**Feruloylagmatine**

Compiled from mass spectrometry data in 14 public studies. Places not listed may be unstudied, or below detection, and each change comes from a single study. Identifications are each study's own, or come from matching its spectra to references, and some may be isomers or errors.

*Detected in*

- fruit (Citrus sinensis) [2 studies]
- stem (Solanum lycopersicum) [2 studies]
- plant tissue (Aconitum carmichaelii) [1 study]
- whole plant (Arabidopsis thaliana) [1 study]
- seedling (Arabidopsis thaliana) [1 study]
- fruit peel (Citrus paradisi) [1 study]
- budwood (Citrus sinensis) [1 study]
- leaf (Citrus sinensis) [1 study]
- fruit peel (Citrus x paradisi) [1 study]
- fruit pulp (Citrus x sinensis) [1 study]
- plant tissue (Coptis chinensis) [1 study]
- beer (Hordeum vulgare) [1 study]
- several tissues (Osmanthus fragrans) [1 study]
- plant tissue (Pinellia ternata) [1 study]
- plant tissue (Selaginella moellendorffii) [1 study]
- fruit core (Solanum lycopersicum) [1 study]
- fruit endocarp (Solanum lycopersicum) [1 study]
- leaf (Solanum lycopersicum) [1 study]
- fruit locular tissue (Solanum lycopersicum) [1 study]
- fruit mesocarp (Solanum lycopersicum) [1 study]
- root (Solanum lycopersicum) [1 study]
- seedling (Solanum lycopersicum) [1 study]
- fruit skin (Solanum lycopersicum) [1 study]
- fruit (Solanum lycopersicum) [1 study]
- tuber skin (Solanum tuberosum with Colletotrichum coccodes) [1 study]
- several tissues (Triticum aestivum) [1 study]
- several tissues (Zea mays) [1 study]
- bread (food fermentation metagenome) [1 study]
- hot pepper sauce (food fermentation metagenome) [1 study]
- prepared food (food metagenome) [1 study]

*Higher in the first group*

- 12-day-old Arabidopsis thaliana Col-0 seedlings; acc1-5 mutant vs wild type: 42-fold (n=7)